**Homo sapiens Peptide YY (PYY)**

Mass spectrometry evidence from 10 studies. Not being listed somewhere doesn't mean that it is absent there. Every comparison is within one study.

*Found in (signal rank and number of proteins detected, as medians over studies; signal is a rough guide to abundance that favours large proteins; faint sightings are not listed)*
- ileal organoid cells; no. 3 of 22 (1 study)
- duodenal organoid cells; no. 6 of 23 (1 study)
- K cells; no. 6 of 23 (1 study)
- stem cell-derived islets; no. 680 of 4700 (1 study)
- transplanted colon organoids; no. 1800 of 6700 (1 study)
- colon; no. 2200 of 5600 (2 studies, 580 to 3800)
- intestine; no. 1700 of 2600 (1 study)
- colon mucosa; no. 2100 of 3300 (1 study)
- colon organoids; no. 3600 of 7500 (1 study)
- colorectal tumor; no. 4200 of 10000 (1 study)
- colon goblet cells; no. 4000 of 6800 (1 study)

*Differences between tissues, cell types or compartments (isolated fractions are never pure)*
- Venus-positive M-cells vs Venus-negative cells [FACS-sorted cells from human duodenal organoids with a motilin-Venus reporter]: quantified only in Venus positive M-cells (n=3)
- Venus-positive (proglucagon-expressing) cells vs Venus-negative cells [FACS-sorted cells from human ileal organoids with a Venus reporter in the proglucagon gene]: 33x higher (n=3)